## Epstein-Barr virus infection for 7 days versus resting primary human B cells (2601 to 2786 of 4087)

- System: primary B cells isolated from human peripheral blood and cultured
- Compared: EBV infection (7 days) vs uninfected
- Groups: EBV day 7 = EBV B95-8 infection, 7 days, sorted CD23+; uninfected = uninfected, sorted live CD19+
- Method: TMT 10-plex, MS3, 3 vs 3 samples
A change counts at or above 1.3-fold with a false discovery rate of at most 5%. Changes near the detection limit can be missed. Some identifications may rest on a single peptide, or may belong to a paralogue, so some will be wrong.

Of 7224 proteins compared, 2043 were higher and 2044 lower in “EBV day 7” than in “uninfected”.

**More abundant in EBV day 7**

| gene | name | fold | q |
| --- | --- | --- | --- |
| MRPL39 | Large ribosomal subunit protein mL39 | 1.7-fold | 0.002 |
| IPO5 | Importin-5 | 1.7-fold | 0.001 |
| FAHD2B | Oxaloacetate tautomerase FAHD2B, mitochondrial | 1.7-fold | 0.004 |
| TRMT5 | tRNA (guanine(37)-N(1))-methyltransferase | 1.7-fold | 0.002 |
| HSP90AA1 | Heat shock protein HSP 90-alpha | 1.7-fold | 0.0004 |
| TRIM11 | E3 ubiquitin-protein ligase TRIM11 | 1.7-fold | 0.04 |
| FOXRED1 | FAD-dependent oxidoreductase domain-containing protein 1 | 1.7-fold | 0.002 |
| ALKBH3 | Alpha-ketoglutarate-dependent dioxygenase alkB homolog 3 | 1.7-fold | 0.02 |
| CAMSAP1 | Calmodulin-regulated spectrin-associated protein 1 | 1.7-fold | 0.002 |
| MAN2B1 | Lysosomal alpha-mannosidase | 1.7-fold | 0.002 |
| C1GALT1C1 | C1GALT1-specific chaperone 1 | 1.7-fold | 0.02 |
| KBTBD8 | Kelch repeat and BTB domain-containing protein 8 | 1.7-fold | 0.008 |
| DOK2 | Docking protein 2 | 1.7-fold | 0.01 |
| TBRG4 | FAST kinase domain-containing protein 4 | 1.7-fold | 0.001 |
| EEF1B2 | Elongation factor 1-beta | 1.7-fold | 0.0009 |
| IPO9 | Importin-9 | 1.7-fold | 0.004 |
| L2HGDH | L-2-hydroxyglutarate dehydrogenase, mitochondrial | 1.7-fold | 0.003 |
| STOML2 | Stomatin-like protein 2, mitochondrial | 1.7-fold | 0.0006 |
| FTSJ3 | pre-rRNA 2'-O-ribose RNA methyltransferase FTSJ3 | 1.7-fold | 0.0004 |
| USP33 | Ubiquitin carboxyl-terminal hydrolase 33 | 1.7-fold | 0.005 |
| IFI35 | Interferon-induced 35 kDa protein | 1.7-fold | 0.001 |
| CD48 | CD48 antigen | 1.7-fold | 0.003 |
| ATP5J2-PTCD1 | Pentatricopeptide repeat-containing protein 1, mitochondrial | 1.7-fold | 0.004 |
| ATOX1 | Copper transport protein ATOX1 | 1.7-fold | 0.001 |
| MTMR4 | Phosphatidylinositol-3,5-bisphosphate 3-phosphatase MTMR4 | 1.7-fold | 0.04 |
| MRPS2 | Small ribosomal subunit protein uS2m | 1.7-fold | 0.002 |
| CCDC124 | Coiled-coil domain-containing protein 124 | 1.7-fold | 0.0004 |
| MDN1 | Midasin | 1.7-fold | 0.001 |
| TTC1 | Tetratricopeptide repeat protein 1 | 1.7-fold | 0.0005 |
| ALDOA | Fructose-bisphosphate aldolase A | 1.7-fold | 0.0004 |
| DDX18 | ATP-dependent RNA helicase DDX18 | 1.7-fold | 0.002 |
| MRPS18B | Small ribosomal subunit protein mS40 | 1.7-fold | 0.001 |
| LZTR1 | Leucine-zipper-like transcriptional regulator 1 | 1.7-fold | 0.004 |
| TIMM50 | Mitochondrial import inner membrane translocase subunit TIM50 | 1.7-fold | 0.002 |
| CARM1 | Histone-arginine methyltransferase CARM1 | 1.7-fold | 0.002 |
| IMP3 | U3 small nucleolar ribonucleoprotein protein IMP3 | 1.7-fold | 0.003 |
| PCM1 | Pericentriolar material 1 protein | 1.7-fold | 0.0006 |
| FUCA1 | Tissue alpha-L-fucosidase | 1.7-fold | 0.002 |
| SETD3 | Actin-histidine N-methyltransferase | 1.7-fold | 0.004 |
| ENO1 | Alpha-enolase | 1.7-fold | 0.0003 |
| NUDCD3 | NudC domain-containing protein 3 | 1.7-fold | 0.0008 |
| GSPT1 | Eukaryotic peptide chain release factor GTP-binding subunit ERF3A | 1.7-fold | 0.0005 |
| GRAP2 | GRB2-related adapter protein 2 | 1.7-fold | 0.01 |
| GBP2 | Guanylate-binding protein 2 | 1.7-fold | 0.008 |
| SDHAF4 | Succinate dehydrogenase assembly factor 4, mitochondrial | 1.7-fold | 0.01 |
| GLT8D1 | Glycosyltransferase 8 domain-containing protein 1 | 1.7-fold | 0.03 |
| ZNF395 | Zinc finger protein 395 | 1.7-fold | 0.04 |
| FSAF1 | 40S small subunit processome assembly factor 1 | 1.7-fold | 0.002 |
| PFAS | Phosphoribosylformylglycinamidine synthase | 1.7-fold | 0.002 |
| GSE1 | Genetic suppressor element 1 | 1.7-fold | 0.002 |
| TRAF1 | TNF receptor-associated factor 1 | 1.7-fold | 0.04 |
| ATXN2L | Ataxin-2-like protein | 1.7-fold | 0.001 |
| HAUS7 | HAUS augmin-like complex subunit 7 | 1.7-fold | 0.02 |
| MYBBP1A | Myb-binding protein 1A | 1.7-fold | 0.0009 |
| MTPAP | Poly(A) RNA polymerase, mitochondrial | 1.7-fold | 0.001 |
| MRPL37 | Large ribosomal subunit protein mL37 | 1.7-fold | 0.002 |
| MPZL1 | Myelin protein zero-like protein 1 | 1.7-fold | 0.01 |
| NUDT4 | Diphosphoinositol polyphosphate phosphohydrolase 2 | 1.7-fold | 0.001 |
| MLH1 | DNA mismatch repair protein Mlh1 | 1.7-fold | 0.0004 |
| WDR43 | WD repeat-containing protein 43 | 1.7-fold | 0.0008 |
| DDX28 | Probable ATP-dependent RNA helicase DDX28 | 1.7-fold | 0.005 |
| MRPL20 | Large ribosomal subunit protein bL20m | 1.7-fold | 0.003 |
| XPO5 | Exportin-5 | 1.7-fold | 0.0007 |
| ZNF275 | Zinc finger protein 275 | 1.7-fold | 0.02 |
| MRPL34 | Large ribosomal subunit protein bL34m | 1.7-fold | 0.003 |
| MACROD1 | ADP-ribose glycohydrolase MACROD1 | 1.7-fold | 0.02 |
| TCF25 | Ribosome quality control complex subunit TCF25 | 1.7-fold | 0.003 |
| GNL2 | Nucleolar GTP-binding protein 2 | 1.7-fold | 0.0005 |
| SAR1B | Small COPII coat GTPase SAR1B | 1.7-fold | 0.001 |
| RHEB | GTP-binding protein Rheb | 1.7-fold | 0.01 |
| SH3BP5L | SH3 domain-binding protein 5-like | 1.7-fold | 0.006 |
| TLR10 | Toll-like receptor 10 | 1.7-fold | 0.03 |
| FDX1 | Adrenodoxin, mitochondrial | 1.7-fold | 0.01 |
| ATXN10 | Ataxin-10 | 1.7-fold | 0.001 |
| RAI1 | Retinoic acid-induced protein 1 | 1.7-fold | 0.02 |
| EIF2S1 | Eukaryotic translation initiation factor 2 subunit 1 | 1.7-fold | 0.002 |
| HMBS | Porphobilinogen deaminase | 1.7-fold | 0.005 |
| DDX51 | ATP-dependent RNA helicase DDX51 | 1.7-fold | 0.003 |
| GALNT7 | N-acetylgalactosaminyltransferase 7 | 1.7-fold | 0.0009 |
| CBFA2T3 | Protein CBFA2T3 | 1.7-fold | 0.04 |
| RPL11 | Large ribosomal subunit protein uL5 | 1.7-fold | 0.002 |
| EPSTI1 | Epithelial-stromal interaction protein 1 | 1.7-fold | 0.01 |
| USP32 | Ubiquitin carboxyl-terminal hydrolase 32 | 1.6-fold | 0.008 |
| XPNPEP1 | Xaa-Pro aminopeptidase 1 | 1.6-fold | 0.0005 |
| RPL6 | Large ribosomal subunit protein eL6 | 1.6-fold | 0.0007 |
| TSEN2 | tRNA-splicing endonuclease subunit Sen2 | 1.6-fold | 0.003 |
| DNAJC7 | DnaJ homolog subfamily C member 7 | 1.6-fold | 0.0005 |
| EIF2S3 | Eukaryotic translation initiation factor 2 subunit 3 | 1.6-fold | 0.0007 |
| GNL3 | Guanine nucleotide-binding protein-like 3 | 1.6-fold | 0.001 |
| PTP4A2 | Protein tyrosine phosphatase type IVA 2 | 1.6-fold | 0.03 |
| RPL17 | Large ribosomal subunit protein uL22 | 1.6-fold | 0.0005 |
| TRAF3 | TNF receptor-associated factor 3 | 1.6-fold | 0.02 |
| PNO1 | RNA-binding protein PNO1 | 1.6-fold | 0.002 |

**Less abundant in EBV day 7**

| gene | description | fold | q |
| --- | --- | --- | --- |
| SLAMF6 | SLAM family member 6 | 1.6-fold | 0.002 |
| PYGL | Glycogen phosphorylase, liver form | 1.6-fold | 0.002 |
| WDFY1 | WD repeat and FYVE domain-containing protein 1 | 1.6-fold | 0.001 |
| NBEA | Neurobeachin | 1.6-fold | 0.04 |
| CTBP1 | C-terminal-binding protein 1 | 1.6-fold | 0.001 |
| SH3TC1 | SH3 domain and tetratricopeptide repeat-containing protein 1 | 1.6-fold | 0.01 |
| ELMO1 | Engulfment and cell motility protein 1 | 1.6-fold | 0.0004 |
| ATG4C | Cysteine protease ATG4C | 1.6-fold | 0.001 |
| VPS52 | Vacuolar protein sorting-associated protein 52 homolog | 1.6-fold | 0.001 |
| NFIA | Nuclear factor 1 A-type | 1.6-fold | 0.04 |
| VPS16 | Vacuolar protein sorting-associated protein 16 homolog | 1.6-fold | 0.002 |
| RAB12 | Ras-related protein Rab-12 | 1.6-fold | 0.004 |
| VPS26B | Vacuolar protein sorting-associated protein 26B | 1.6-fold | 0.007 |
| PELI2 | E3 ubiquitin-protein ligase pellino homolog 2 | 1.6-fold | 0.05 |
| JARID2 | Protein Jumonji | 1.6-fold | 0.03 |
| XPA | DNA repair protein complementing XP-A cells | 1.6-fold | 0.05 |
| KBTBD2 | Kelch repeat and BTB domain-containing protein 2 | 1.6-fold | 0.01 |
| JRK | Jerky protein homolog | 1.6-fold | 0.05 |
| UBR1 | E3 ubiquitin-protein ligase UBR1 | 1.6-fold | 0.001 |
| MTHFR | Methylenetetrahydrofolate reductase (NADPH) | 1.6-fold | 0.006 |
| CNR2 | Cannabinoid receptor 2 | 1.6-fold | 0.04 |
| OSGEP | tRNA N6-adenosine threonylcarbamoyltransferase | 1.6-fold | 0.01 |
| TRIM34 | E3 ubiquitin-protein ligase TRIM34 | 1.6-fold | 0.01 |
| EPC2 | Enhancer of polycomb homolog 2 | 1.6-fold | 0.02 |
| LYPLA1 | Acyl-protein thioesterase 1 | 1.6-fold | 0.001 |
| RBX1 | E3 ubiquitin-protein ligase RBX1 | 1.6-fold | 0.008 |
| HSPA6 | Heat shock 70 kDa protein 6 | 1.6-fold | 0.002 |
| HSD17B8 | (3R)-3-hydroxyacyl-CoA dehydrogenase | 1.6-fold | 0.04 |
| SP140L | Nuclear body protein SP140-like protein | 1.6-fold | 0.01 |
| PRPS1 | Ribose-phosphate pyrophosphokinase 1 | 1.6-fold | 0.01 |
| GCLC | Glutamate--cysteine ligase catalytic subunit | 1.6-fold | 0.002 |
| PPA2 | Inorganic pyrophosphatase 2, mitochondrial | 1.6-fold | 0.0005 |
| CYRIB | CYFIP-related Rac1 interactor B | 1.6-fold | 0.002 |
| KRIT1 | Krev interaction trapped protein 1 | 1.6-fold | 0.002 |
| LY75 | Lymphocyte antigen 75 | 1.6-fold | 0.002 |
| FAM98B | Protein FAM98B | 1.6-fold | 0.001 |
| TPD52L2 | Tumor protein D54 | 1.6-fold | 0.0008 |
| METTL3 | N(6)-adenosine-methyltransferase catalytic subunit METTL3 | 1.6-fold | 0.005 |
| DNAJC8 | DnaJ homolog subfamily C member 8 | 1.6-fold | 0.001 |
| PRKCZ | Protein kinase C zeta type | 1.6-fold | 0.02 |
| KDM5A | Lysine-specific demethylase 5A | 1.6-fold | 0.001 |
| MROH1 | Maestro heat-like repeat-containing protein family member 1 | 1.6-fold | 0.01 |
| TIMM9 | Mitochondrial import inner membrane translocase subunit Tim9 | 1.6-fold | 0.002 |
| CLIC1 | Chloride intracellular channel protein 1 | 1.6-fold | 0.001 |
| ZNF407 | Zinc finger protein 407 | 1.6-fold | 0.006 |
| ELF4 | ETS-related transcription factor Elf-4 | 1.6-fold | 0.03 |
| TAGLN2 | Transgelin-2 | 1.6-fold | 0.001 |
| HNRNPU | Heterogeneous nuclear ribonucleoprotein U | 1.6-fold | 0.0007 |
| DOCK2 | Dedicator of cytokinesis protein 2 | 1.6-fold | 0.0006 |
| RELB | Transcription factor RelB | 1.6-fold | 0.003 |
| VPS13D | Intermembrane lipid transfer protein VPS13D | 1.6-fold | 0.02 |
| NFRKB | Nuclear factor related to kappa-B-binding protein | 1.6-fold | 0.001 |
| IDH3A | Isocitrate dehydrogenase [NAD] subunit alpha, mitochondrial | 1.6-fold | 0.0005 |
| CYFIP1 | Cytoplasmic FMR1-interacting protein 1 | 1.6-fold | 0.0004 |
| SURF1 | Surfeit locus protein 1 | 1.6-fold | 0.005 |
| RO60 | RNA-binding protein RO60 | 1.6-fold | 0.0004 |
| SNX15 | Sorting nexin-15 | 1.6-fold | 0.04 |
| UBA2 | SUMO-activating enzyme subunit 2 | 1.6-fold | 0.0005 |
| XRCC5 | X-ray repair cross-complementing protein 5 | 1.6-fold | 0.0004 |
| WAS | Actin nucleation-promoting factor WAS | 1.6-fold | 0.0007 |
| PHF2 | Lysine-specific demethylase PHF2 | 1.6-fold | 0.0009 |
| TBC1D9B | TBC1 domain family member 9B | 1.6-fold | 0.001 |
| AP1G1 | AP-1 complex subunit gamma-1 | 1.6-fold | 0.02 |
| BRD4 | Bromodomain-containing protein 4 | 1.6-fold | 0.0008 |
| ATF7IP | Activating transcription factor 7-interacting protein 1 | 1.6-fold | 0.002 |
| RBM38 | RNA-binding protein 38 | 1.6-fold | 0.008 |
| SYF2 | Pre-mRNA-splicing factor SYF2 | 1.6-fold | 0.003 |
| ABT1 | Activator of basal transcription 1 | 1.6-fold | 0.006 |
| PSIP1 | PC4 and SFRS1-interacting protein | 1.6-fold | 0.0005 |
| VPS72 | Vacuolar protein sorting-associated protein 72 homolog | 1.6-fold | 0.003 |
| TRNT1 | CCA tRNA nucleotidyltransferase 1, mitochondrial | 1.6-fold | 0.003 |
| KDM1B | Lysine-specific histone demethylase 2 | 1.6-fold | 0.006 |
| PRKAA1 | 5'-AMP-activated protein kinase catalytic subunit alpha-1 | 1.6-fold | 0.001 |
| PPP1R21 | Protein phosphatase 1 regulatory subunit 21 | 1.6-fold | 0.0008 |
| PHC1 | Polyhomeotic-like protein 1 | 1.6-fold | 0.004 |
| OSTF1 | Osteoclast-stimulating factor 1 | 1.6-fold | 0.002 |
| IKZF3 | Zinc finger protein Aiolos | 1.6-fold | 0.0005 |
| CHMP1A | Charged multivesicular body protein 1a | 1.6-fold | 0.0007 |
| PRPSAP1 | Phosphoribosyl pyrophosphate synthase-associated protein 1 | 1.6-fold | 0.001 |
| WDR82 | WD repeat-containing protein 82 | 1.6-fold | 0.0005 |
| PIK3CB | Phosphatidylinositol 4,5-bisphosphate 3-kinase catalytic subunit beta isoform | 1.6-fold | 0.003 |
| ADD3 | Gamma-adducin | 1.6-fold | 0.004 |
| SAV1 | Protein salvador homolog 1 | 1.6-fold | 0.01 |
| KANSL2 | KAT8 regulatory NSL complex subunit 2 | 1.6-fold | 0.005 |
| PHRF1 | PHD and RING finger domain-containing protein 1 | 1.6-fold | 0.002 |
| BCAP29 | B-cell receptor-associated protein 29 | 1.6-fold | 0.001 |
| SART3 | Spliceosome associated factor 3, U4/U6 recycling protein | 1.6-fold | 0.0007 |
| CCDC9 | Coiled-coil domain-containing protein 9 | 1.6-fold | 0.002 |
| VPS39 | Vam6/Vps39-like protein | 1.6-fold | 0.02 |
| FAM76B | Protein FAM76B | 1.6-fold | 0.0008 |
| MEAF6 | Chromatin modification-related protein MEAF6 | 1.6-fold | 0.005 |
| HMGCL | Hydroxymethylglutaryl-CoA lyase, mitochondrial | 1.6-fold | 0.0008 |
| ACIN1 | Apoptotic chromatin condensation inducer in the nucleus | 1.6-fold | 0.0004 |